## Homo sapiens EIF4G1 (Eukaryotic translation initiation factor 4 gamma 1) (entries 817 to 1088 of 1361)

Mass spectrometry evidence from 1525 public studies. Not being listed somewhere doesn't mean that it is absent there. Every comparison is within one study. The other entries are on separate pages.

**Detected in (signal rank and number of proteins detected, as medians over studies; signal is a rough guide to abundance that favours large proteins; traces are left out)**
- motor cortex  rank 2000 of 3000 (1 study)
- OE19 cells  rank 2000 of 3200 (1 study)
- skull bone marrow  rank 2400 of 4300 (1 study)
- parietal cortex  rank 2200 of 3700 (1 study)
- aortic valve  rank 2300 of 3800 (1 study)
- temporal lobe  rank 2600 of 3800 (1 study)
- telencephalic organoids  rank 3400 of 5900 (1 study)

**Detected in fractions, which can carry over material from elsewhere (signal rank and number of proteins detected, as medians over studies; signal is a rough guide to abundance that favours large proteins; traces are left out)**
- Huh7 cells, cytoplasm  rank 23 of 5700 (1 study)
- fibroblasts, organelles (Homo sapiens with Murine respirovirus)  rank 45 of 6700 (1 study)
- fibroblasts, organelles  rank 45 of 6700 (1 study)
- K562 cells, NP-40-soluble fraction  rank 71 of 5400 (1 study)
- SK-BR-3 cells, membranes  rank 50 of 2500 (1 study)
- NCI-H358 cells in decellularized lung scaffold, extracellular matrix extract (Homo sapiens with Rattus norvegicus)  rank 58 of 3000 (1 study)
- SU-DHL-5 cells, chromatin  rank 83 of 3400 (1 study)
- MDA-MB-231 cells, sheddome supernatant  rank 75 of 2100 (1 study)
- PC-3 cells, membranes  rank 130 of 4600 (1 study)
- HEK293 cells, soluble fraction  rank 130 of 4300 (1 study)
- HEK293T cells, microsomes  rank 160 of 6400 (1 study)
- HEK293T cells, FUS droplets  rank 120 of 2400 (1 study)
- fibroblasts, nucleus  rank 200 of 6600 (1 study)
- PNT2 cells, membranes  rank 140 of 3000 (1 study)
- fibroblasts, nucleus (Homo sapiens with Murine respirovirus)  rank 200 of 6600 (1 study)
- K562 cells, lysosomal insoluble fraction  rank 150 of 3600 (1 study)
- fibroblasts, cytosol  rank 200 of 6100 (1 study)
- fibroblasts, cytosol (Homo sapiens with Murine respirovirus)  rank 200 of 5900 (1 study)
- HBEC34-KT cells, culture medium  rank 200 of 5000 (1 study)
- pancreatic cancer cell lines, nucleus  rank 160 of 2800 (1 study)
- T-47D cells, extracellular vesicles  rank 80 of 690 (1 study)
- Expi293F cells, extracellular vesicles  rank 170 of 2900 (1 study)
- pancreatic cancer cell lines, cell surface  rank 200 of 3600 (1 study)
- plasma cells, cell surface  rank 200 of 3500 (1 study)
- HEK293 cells, cytosol  rank 200 of 3500 (1 study)
- HCT116 cells, cytoplasm  rank 190 of 3000 (2 studies, 89 to 290)
- U2OS cells, microtubule-enriched residue  rank 190 of 2800 (1 study)
- rhabdomyosarcoma cells, membranes  rank 240 of 4500 (1 study)
- HEK293F cells, sucrose cushion pellet  rank 180 of 2000 (1 study)
- HL-60 cells, nucleus  rank 140 of 1300 (1 study)
- pancreatic cancer cell lines, culture medium  rank 180 of 1800 (1 study)
- HEK293T cells, polyG inclusions  rank 100 of 520 (1 study)
- virions (Zaire ebolavirus with Homo sapiens)  rank 270 of 3300 (1 study)
- stomach, ultrafiltrate below 10 kDa  rank 200 of 1700 (1 study)
- KU812 cells, RNA-binding proteome  rank 180 of 1400 (1 study)
- WI-26 fibroblasts, culture medium  rank 220 of 2000 (1 study)
- MT-2 cells, culture medium (Homo sapiens with human T-lymphotropic virus 1)  rank 140 of 830 (1 study)
- HEK293F cells, cytoplasm  rank 400 of 5700 (1 study)
- IMR-90 cells, insoluble fraction  rank 450 of 7300 (1 study)
- KM12L4a cells, culture medium  rank 280 of 2700 (1 study)
- iPSC-derived cardiac fibroblast matrix, decellularized extracellular matrix  rank 410 of 5700 (1 study)
- HEK293F cells, cytosol  rank 290 of 2900 (1 study)
- MIA PaCa-2 cells, soluble fraction  rank 240 of 2000 (1 study)
- JEG-3 cells, extracellular vesicles (Homo sapiens with Zika virus)  rank 220 of 1600 (1 study)
- PANC-1 cells, culture medium  rank 290 of 2800 (1 study)
- U2OS cells, SDS-insoluble fraction  rank 180 of 1000 (1 study)
- KG-1a cells, SMA-resistant membranes  rank 300 of 2700 (1 study)
- BJ fibroblasts, protein aggregates  rank 230 of 1500 (1 study)
- Huh7 cells, nucleus  rank 390 of 4200 (1 study)
- HT-1197 cells, amyloid fraction  rank 230 of 1500 (1 study)
- HEK293 cells, polysome fractions 11-20  rank 290 of 2300 (1 study)
- NCI-H358 tumoroids, extracellular matrix extract  rank 300 of 2500 (1 study)
- Jurkat cells, nucleus  rank 270 of 1900 (1 study)
- HEK293 cells, culture medium  rank 310 of 2500 (1 study)
- foreskin fibroblasts, cytoplasm  rank 480 of 5900 (1 study)
- C-33 A cells, cytoplasm  rank 300 of 2300 (1 study)
- HCT116 cells, nucleus  rank 380 of 3500 (3 studies, 190 to 900)
- MDA-MB-231 cells, culture medium  rank 330 of 2700 (3 studies, 300 to 380)
- HEK293 cells, exported nanoparticle-condensate complexes  rank 320 of 2500 (1 study)
- adipocytes, mitochondria  rank 290 of 2000 (1 study)
- HEK293 cells, Sarkosyl-soluble fraction  rank 380 of 3300 (1 study)
- BxPC-3 cells, extracellular vesicles (Homo sapiens with Rattus norvegicus)  rank 210 of 960 (1 study)
- kidney organoids, cellular fraction  rank 430 of 4100 (1 study)
- MDS-L cells, nucleus  rank 330 of 2400 (1 study)
- OE21 cells, culture medium  rank 230 of 1200 (1 study)
- HEK293T cells, extracellular vesicles  rank 390 of 3400 (2 studies, 240 to 540)
- NCCIT cells, membranes  rank 390 of 3400 (1 study)
- iPSC-derived motor neurons, synaptosomes  rank 390 of 3300 (1 study)
- K562 cells, lysosomes  rank 420 of 3700 (1 study)
- H2228 cells, culture medium  rank 260 of 1300 (1 study)
- LNCaP cells, extracellular vesicles  rank 440 of 3800 (1 study)
- RPE1 cells, DNA-protein cross-links  rank 340 of 2200 (1 study)
- H1975 cells, culture medium  rank 250 of 1200 (1 study)
- HF-TERT fibroblasts, cell surface (Homo sapiens with human cytomegalovirus)  rank 300 of 1700 (1 study)
- JEG-3 cells, extracellular vesicles  rank 300 of 1600 (1 study)
- fetal cortex cerebroids, insoluble extracellular matrix fraction  rank 370 of 2500 (1 study)
- naive pluripotent stem cells, chromatin  rank 560 of 5600 (1 study)
- SHEP21N cells, membranes  rank 420 of 3200 (1 study)
- myoblasts, membranes  rank 410 of 3000 (1 study)
- MIA PaCa-2 cells, culture medium  rank 380 of 2600 (2 studies)
- BLaER1 cells, chromatin  rank 530 of 4800 (1 study)
- MIA PaCa-2 cells, membranes  rank 360 of 2300 (1 study)
- mammary epithelial cells, ribosomes  rank 230 of 880 (1 study)
- 16HBE14o- cells, microvesicles  rank 480 of 3800 (1 study)
- HepG2 cells, mitochondria  rank 320 of 1700 (1 study)
- HS-5 cells, culture medium  rank 340 of 1900 (1 study)
- engineered vascular tissue, soluble extract  rank 710 of 8100 (1 study)
- MEG-01 cells, secretome  rank 380 of 2300 (1 study)
- BEAS-2B cells, nucleus  rank 480 of 3600 (1 study)
- MCF-7 cells, extracellular vesicles  rank 380 of 2300 (2 studies, 240 to 530)
- HEK293T cells, gel filtration complex fractions  rank 320 of 1500 (1 study)
- Huh7 cells, culture medium  rank 300 of 1400 (1 study)
- LS1034 cells, culture medium  rank 620 of 5700 (1 study)
- primary NK cells, extracellular vesicles  rank 340 of 1700 (1 study)
- pancreatic stellate cells, culture medium  rank 380 of 2100 (1 study)
- HCT116 cells, membranes  rank 470 of 3100 (2 studies, 260 to 690)
- keratinocytes, integrin adhesion complexes  rank 320 of 1500 (1 study)
- kidney organoids, extracellular matrix  rank 510 of 3500 (1 study)
- glioblastoma cells, culture medium  rank 420 of 2300 (2 studies, 360 to 480)
- HUVEC, culture medium  rank 490 of 3100 (1 study)
- MDA-MB-231 cells, cytosol  rank 580 of 4200 (1 study)
- PC-3 cells, extracellular vesicles  rank 540 of 3600 (1 study)
- engineered vascular tissue, ECM-enriched extract (guanidine)  rank 810 of 7800 (1 study)
- Ewing sarcoma xenograft tumors, plasma membrane (Homo sapiens with Mus musculus)  rank 400 of 1800 (1 study)
- BxPC-3 cells, culture medium  rank 470 of 2600 (1 study)
- U937 cells, culture medium  rank 430 of 2100 (1 study)
- iPSC-derived cortical neurons, insoluble fraction  rank 540 of 3200 (1 study)
- U2OS cells, nucleus  rank 530 of 3100 (1 study)
- MDA-MB-231 cells, nucleus  rank 650 of 4600 (1 study)
- T47D cells, mitochondria  rank 440 of 2100 (1 study)
- HEK293 cells, nucleoplasm  rank 590 of 3700 (2 studies, 490 to 680)
- 3D bone model, culture medium  rank 470 of 2300 (1 study)
- brain microvascular endothelial cells, extracellular vesicles  rank 530 of 2900 (1 study)
- bronchoalveolar lavage fluid, depleted of abundant proteins  rank 410 of 1700 (1 study)
- MOLM-14 cells, extracellular vesicles  rank 540 of 2800 (1 study)
- T128 cells, cell surface  rank 530 of 2800 (1 study)
- nasal epithelial cells, mucus  rank 640 of 4000 (1 study)
- MDA-MB-231 cells, mitochondria  rank 470 of 2100 (1 study)
- RPMI 8226 cells, cell surface  rank 530 of 2600 (2 studies, 380 to 680)
- pancreatic cancer stem cells, culture medium  rank 390 of 1400 (1 study)
- Jurkat cells, extracellular vesicles  rank 670 of 4100 (2 studies, 460 to 890)
- apoptotic bodies, extracellular vesicles  rank 500 of 2200 (1 study)
- liver, microsomes  rank 660 of 3800 (1 study)
- RT4 cells, amyloid fraction  rank 380 of 1300 (1 study)
- ASC52telo cells, extracellular vesicles  rank 650 of 3700 (1 study)
- MRC-5 cells, membranes  rank 570 of 2800 (1 study)
- BxPC-3 cells, extracellular vesicles  rank 650 of 3600 (2 studies, 53 to 1200)
- 16HBE14o- cells, microvesicles (Homo sapiens with Mycobacteroides abscessus)  rank 730 of 4500 (1 study)
- bronchial epithelial cells, mucus  rank 690 of 4000 (1 study)
- BEAS-2B cells, cytoplasm  rank 680 of 3800 (1 study)
- PANC-1 cells, extracellular vesicles  rank 560 of 2500 (1 study)
- RPE1 cells, chromatin  rank 760 of 4600 (1 study)
- LAPC-4 cells, extracellular vesicles  rank 850 of 5600 (1 study)
- trophectoderm stem cells, extracellular vesicles  rank 540 of 2300 (1 study)
- HEK293 cells, mitochondria  rank 820 of 5200 (4 studies, 530 to 980)
- cerebral cortex, synaptoneurosomes  rank 840 of 5400 (1 study)
- BV-173 cells, cell surface  rank 580 of 2500 (1 study)
- metastatic melanoma tissue, extracellular vesicles  rank 910 of 6000 (1 study)
- HEK293T cells, lysosomes  rank 610 of 2700 (1 study)
- HCT116 cells, culture medium  rank 580 of 2400 (1 study)
- HCT116 cells, extracellular vesicles  rank 520 of 1800 (1 study)
- MM.1S cells, cell surface  rank 660 of 2900 (1 study)
- brain microvascular endothelial cells, culture medium  rank 500 of 1700 (1 study)
- trophectoderm stem cells, nanovesicles  rank 570 of 2100 (1 study)
- iPSC-derived astrocytes, culture medium  rank 700 of 3100 (1 study)
- spinal cord, synaptoneurosomes  rank 930 of 5500 (1 study)
- HEK293 cells, polysome fractions 9-10  rank 680 of 2900 (1 study)
- breast fibroblasts, extracellular vesicles  rank 550 of 1900 (1 study)
- glioblastoma cells, mitochondria-associated membranes  rank 1100 of 7500 (1 study)
- hippocampus, lysis buffer extract  rank 860 of 4300 (1 study)
- seminal plasma, extracellular vesicles  rank 630 of 2200 (1 study)
- liver, low-speed pellet  rank 810 of 3600 (1 study)
- HIPEC cells, extracellular vesicles (Homo sapiens with Human betaherpesvirus 5)  rank 640 of 2300 (1 study)
- RKO cells, culture medium  rank 640 of 2200 (1 study)
- SH-SY5Y cells, mitochondria  rank 740 of 3000 (1 study)
- Caco-2 cells, membranes  rank 710 of 2600 (1 study)
- IMR-90 cells, soluble fraction  rank 1200 of 7100 (1 study)
- fetal cortex cerebroids, soluble ECM fraction  rank 730 of 2800 (1 study)
- MDA-MB-231 cells, membranes  rank 920 of 4300 (1 study)
- KE-37 cells, centrosomes  rank 770 of 3000 (1 study)
- pancreatic ductal adenocarcinoma cells, secretome  rank 800 of 3100 (1 study)
- AMO-1 cells, cell surface  rank 800 of 3000 (2 studies, 690 to 910)
- HEK293F cells, microsomes  rank 860 of 3500 (1 study)
- SW480 cells, culture medium  rank 1000 of 5100 (1 study)
- MDA-MB-468 cells, culture medium  rank 720 of 2400 (1 study)
- iPSC-derived astrocytes, extracellular vesicles (Homo sapiens with JC polyomavirus)  rank 880 of 3600 (1 study)
- myotubes, culture medium  rank 740 of 2500 (1 study)
- retinal pigment epithelium, mitochondria-enriched fraction  rank 970 of 4100 (1 study)
- KBM-7 cells, chromatin  rank 900 of 3200 (1 study)
- cerebral cortex, microvessels  rank 1200 of 6100 (1 study)
- colorectal cancer organoids, culture medium  rank 1000 of 3700 (1 study)
- H1299 cells, nuclear inclusions  rank 990 of 3300 (1 study)
- iPSC-derived astrocytes, extracellular vesicles  rank 1000 of 3600 (1 study)
- hippocampus, RIPA buffer extract  rank 1200 of 4200 (1 study)
- HEK293 cells, chromatin  rank 1200 of 4500 (1 study)
- neuroblastoma xenograft, plasma membrane  rank 1300 of 4500 (1 study)
- angular gyrus, sarkosyl-insoluble fraction  rank 1600 of 7500 (1 study)
- retina, RIPA buffer extract  rank 1300 of 4600 (1 study)
- NGP cells, plasma membrane  rank 1500 of 5500 (1 study)
- HEK293F cells, nucleus  rank 1500 of 5100 (1 study)
- A549 cells, early endosomes (Homo sapiens with Influenza A virus)  rank 1800 of 7400 (1 study)
- A549 cells, late endosomes (Homo sapiens with Influenza A virus)  rank 2000 of 7200 (1 study)

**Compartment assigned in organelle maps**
- dense cytosol  MRC-5 cells, fibroblasts

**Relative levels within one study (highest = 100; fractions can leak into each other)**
- HCC1937 cells 100, HCC1599 cells 78, MDA-MB-453 cells 74, SUM185PE cells 73, down to HCC2157 cells 54
- induced pluripotent stem cells 100, neural progenitor cells 70, cortical neurons 35
- hepatocytes 100, hepatic stellate cells 88, liver sinusoidal endothelial cells 82, Kupffer cells 15
- BV-173 cells cell surface 100, SUP-B15 cells cell surface 87, SEM cells cell surface 78, EBV B lymphoblastoid cells cell surface 59, down to RS4;11 cells cell surface 30
- OCI-AML2 cells 100, SKM-1 cells 86, HEL92.1.7 cells 85, MM6 cells 84, down to ME-1 cells 32
- MIA PaCa-2 cells 100, PL45 cells 89, Hs 766T cells 69, AsPC-1 cells 22
- SK-BR-3 cells membranes 100, PNT2 cells membranes 57, Caco-2 cells membranes 17
- fractions of trophectoderm stem cells: whole 100, extracellular vesicles 40, nanovesicles 34
- CAL-33 cells 100, HEK293T cells 74, SK-N-AS cells 63, Jurkat cells 45
- PANC-1 cells 100, MIA PaCa-2 cells 61, SW1990 cells 52, HPAC cells 51, down to AsPC-1 cells 34
- PANC-1 cells 100, PANC-1 and stellate cell co-culture 81, pancreatic stellate cells 6
- bone marrow reticulocytes 100, reticulocytes 20, red blood cells 1
- fractions of neural stem cells: cytosol 100, whole 90, nucleus 37
- fractions of HEK293T cells: whole 100, microsomes 83, REEP5-positive ER membrane vesicles 50
- fractions of MDA-MB-231 cells: large extracellular vesicles 100, blebbisomes 55, motile vesicles 46, small extracellular vesicles 45

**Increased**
- primary B cells isolated from human peripheral blood and cultured | EBV infection (2 days) vs uninfected | 2.6-fold (n=3)
- primary B cells isolated from human peripheral blood and cultured | EBV infection (4 days) vs uninfected | 2.8-fold (n=3)
- primary B cells isolated from human peripheral blood and cultured | EBV infection (7 days) vs uninfected | 2.3-fold (n=3)
- primary B cells isolated from human peripheral blood and cultured | EBV infection (14 days) vs uninfected | 2.2-fold (n=3)
- primary B cells isolated from human peripheral blood and cultured | EBV infection (28 days) vs uninfected | 2-fold (n=3)
- purified blood neutrophil granulocytes from humans | chronic granulomatous disease vs healthy | 1.5-fold (n=5)
- human bone marrow reticulocytes vs human circulating reticulocytes isolated from peripheral blood | bone marrow (immature) reticulocytes vs circulating reticulocytes | 4.3-fold (n=4)
- surgically resected breast tissue from patients with triple-negative breast cancer | triple-negative breast tumor vs matched adjacent non-tumor tissue | 2.2-fold (n=9)
- human Calu-3 cells | SARS-CoV-2 infection (24 h) vs mock | 1.4-fold (n=3)
- human CD4+ T cells isolated from peripheral blood | anti-CD3/CD28 activation (12 h) vs unstimulated | 2.1-fold (n=3)
- human CD8+ T cells isolated from peripheral blood | anti-CD3/CD28 activation with IL-2 (24 h) vs unstimulated | 2.9-fold (n=3)
- primary chronic lymphocytic leukemia B cells from peripheral blood of patients, cultured ex vivo | 24 h after BCR stimulation vs before stimulation | 1.7-fold (n=6)
- primary chronic lymphocytic leukemia B cells from peripheral blood of patients, cultured ex vivo | 48 h after BCR stimulation vs before stimulation | 2.2-fold (n=6)
- primary chronic lymphocytic leukemia B cells from peripheral blood of patients, cultured ex vivo | 96 h after BCR stimulation vs before stimulation | 2.5-fold (n=6)
- urea-soluble insoluble fraction of human HEK293 cells transfected with huntingtin exon 1 constructs | Httex1 72Q-GFP vs GFP alone | 2.9-fold (n=3)
- human induced pluripotent stem cells 201B7 vs human dermal fibroblasts HDF1388 in culture | iPSC 201B7 vs parental dermal fibroblasts | 1.6-fold (n=3)
- intestinal biopsies (ileum or colon) from newly diagnosed, treatment-naive patients and healthy controls | Crohn's disease vs healthy control | 1.8-fold (n=67)
- small extracellular vesicles from the supernatant of human iPSC-derived astrocytes | TNFα and IL-1β stimulation (14 days) vs unstimulated | 1.9-fold (n=5)
- early-stage non-small cell lung cancer tumours | squamous cell carcinoma vs adenocarcinoma | 1.5-fold (n=32)
- early-stage non-small cell lung cancer tumours | large cell carcinoma vs adenocarcinoma | 1.3-fold (n=22)
- laser-microdissected cells from FFPE lymph node tissue of a patient with composite lymphoma | classical Hodgkin lymphoma cells vs germinal centre B cells | 2.3-fold (n=4, technical repeats)
- laser-microdissected cells from FFPE lymph node tissue of a patient with composite lymphoma | classical Hodgkin lymphoma cells vs small lymphocytic lymphoma cells | 3.2-fold (n=4, technical repeats)
- monocyte-derived myeloid cells from healthy human blood donors vs monocytes from healthy human blood donors | M1 macrophages vs monocytes | 1.8-fold (n=3)
- monocyte-derived myeloid cells from healthy human blood donors vs monocytes from healthy human blood donors | M2 macrophages vs monocytes | 1.9-fold (n=3)
- IL-2 expanded human MAIT cells isolated from blood and cultured | stimulation (anti-CD3/CD28, IL-12, IL-18, 18 h) vs IL-2 only | 1.5-fold (n=4)
- human MCF-7 breast cancer cells | FGF2 (24 h) vs control | 1.6-fold (n=3)
- human MDA-MB-435 cells | CPYPP (10 µM, 24 h) vs untreated | 1.7-fold (n=2)
- human induced pluripotent stem cell-derived retinal pigment epithelium monolayers | 12 h after enzymatic dissociation vs undissociated monolayer | 1.5-fold (n=3)
- human induced pluripotent stem cell-derived retinal pigment epithelium monolayers | 48 h after enzymatic dissociation vs undissociated monolayer | 1.8-fold (n=3)
- skin biopsies of human volunteers and psoriasis patients | lesional vs normally looking skin of psoriasis patients | 3.8-fold (n=5)
- full-thickness skin biopsies from leg wounds of healthy older adults | 7 days after wounding vs 1 day after wounding | 1.4-fold (n=14)
- culture supernatant of human THP-1 cells | TNF plus cycloheximide (4 h) vs before treatment | 2.6-fold (n=4)
- culture supernatant of human THP-1 cells | TNF plus cycloheximide (24 h) vs before treatment | 2.6-fold (n=4)
- culture supernatant of human U937 cells | TNF plus Smac mimetic plus IDN-6556 (7 h) vs untreated | 1.6-fold (n=4)

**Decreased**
- human A431 epidermoid carcinoma cells | gefitinib (48 h) vs untreated, both with control siRNA | 1.8-fold (n=3)
- human bone marrow-derived mesenchymal stromal cells expanded in culture | adipogenic differentiation (14 days) vs undifferentiated | 1.8-fold (n=5)
- chronically stimulated human primary CD8+ T cells expanded in culture | TWS119 (7 µmol/L) vs DMSO | 1.9-fold (n=3)
- human cerebral organoids derived from stem cells | day 25 vs day 0 of differentiation | 1.5-fold (n=4)
- human cerebral organoids derived from stem cells | day 43 vs day 0 of differentiation | 1.4-fold (n=4)
- human cerebral organoids derived from stem cells | day 70 vs day 0 of differentiation | 1.3-fold (n=4)
- human cerebral organoids derived from stem cells | day 120 vs day 0 of differentiation | 1.4-fold (n=4)
- cortical neurons differentiated from human induced pluripotent stem cells vs neural progenitor cells differentiated from human induced pluripotent stem cells | neurons vs neural progenitor cells | 2-fold (n=6)
- 10-week cortical organoids differentiated from human induced pluripotent stem cells vs human induced pluripotent stem cells (UCLiOO017-A-1 line) | cortical organoids (IDMA medium) vs undifferentiated iPSCs | 2.8-fold (n=3)
- 10-week cortical organoids differentiated from human induced pluripotent stem cells vs human induced pluripotent stem cells (UCLiOO017-A-1 line) | cortical organoids (BrainPhys medium) vs undifferentiated iPSCs | 3.8-fold (n=3)
- human neural stem cells differentiated in culture for 14 days vs human neural stem cells in culture | 14 days of differentiation (PBS) vs undifferentiated | 1.8-fold (n=3)
- human neocortex-derived neuroepithelial stem cell cultures | 30 days of differentiation vs undifferentiated stem cells | 1.9-fold (n=3)
- human neocortex-derived neuroepithelial stem cell cultures | 60 days of differentiation vs undifferentiated stem cells | 1.8-fold (n=3)
- human neocortex-derived neuroepithelial stem cell cultures | 90 days of differentiation vs undifferentiated stem cells | 1.8-fold (n=3)
- human neocortex-derived neuroepithelial stem cell cultures | 120 days of differentiation vs undifferentiated stem cells | 1.8-fold (n=2)
- embryoid bodies differentiated from human H9 embryonic stem cells vs human H9 embryonic stem cells | embryoid body differentiation vs undifferentiated stem cells | 1.4-fold (n=3)
- frontal cortex tissue homogenates from human donors | cerebral amyloid angiopathy vs non-demented controls (Braak 0-3) | 1.6-fold (n=5)
- human HCT116 colorectal cancer cells | miR-497-5p mimic vs negative control mimic | 1.5-fold (n=3)
- human HEK293 cells | MRPS27 knockout vs wild type | 2-fold (n=4)
- human HEK293 cells | MRPS31 knockout vs wild type | 1.9-fold (n=4)
- human HEK293T cells | cysteine-free medium vs complete medium (24 h) | 1.5-fold (n=4)
- human HMC3 microglial cells | Torin2 (24 h) vs DMSO | 1.7-fold (n=3)
- polysomes isolated from human Huh7 cells | poliovirus (3 h) vs mock | 3.2-fold (n=3)
- polysomes isolated from human Huh7 cells | poliovirus (4 h) vs mock | 2.1-fold (n=3)
- induced hepatocytes differentiated from human iPSCs in culture vs human induced pluripotent stem cells | induced hepatocytes vs iPSCs, both control | 1.5-fold (n=5)
- human hiPSC-derived Ngn2-induced neurons vs human hiPSCs | Ngn2-induced neurons (18 days) vs hiPSCs | 2.2-fold (n=2)
- human iPSC-derived NGN2-induced glutamatergic neurons | differentiation time point 10 vs time point 1 | 2.5-fold (n=2)
- H9 human embryonic stem cells differentiating into induced neurons by NGN2 induction | day 4 vs day 0 of neuronal differentiation | 1.6-fold (n=2)
- H9 human embryonic stem cells differentiating into induced neurons by NGN2 induction | day 6 vs day 0 of neuronal differentiation | 1.8-fold (n=2)
- H9 human embryonic stem cells differentiating into induced neurons by NGN2 induction | day 8 vs day 0 of neuronal differentiation | 2-fold (n=2)
- H9 human embryonic stem cells differentiating into induced neurons by NGN2 induction | day 10 vs day 0 of neuronal differentiation | 2.1-fold (n=2)
- H9 human embryonic stem cells differentiating into induced neurons by NGN2 induction | day 12 vs day 0 of neuronal differentiation | 1.9-fold (n=2)
- human iPSC-derived NGN2-induced glial-free excitatory neurons (igNeurons) differentiated from iPSCs | 9 days of differentiation vs undifferentiated iPSCs | 3.2-fold (n=3)